RRS1 (Ribosome biogenesis regulatory protein), Equus caballus

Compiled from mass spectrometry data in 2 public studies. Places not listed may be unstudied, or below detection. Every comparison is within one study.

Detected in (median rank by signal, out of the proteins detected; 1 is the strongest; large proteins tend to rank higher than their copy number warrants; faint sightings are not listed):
  superficial digital flexor tendon	rank 1800 of 4600 (1 study)
  myofibroblasts	rank 1800 of 3200 (1 study)
  common digital extensor tendon	rank 2000 of 3800 (1 study)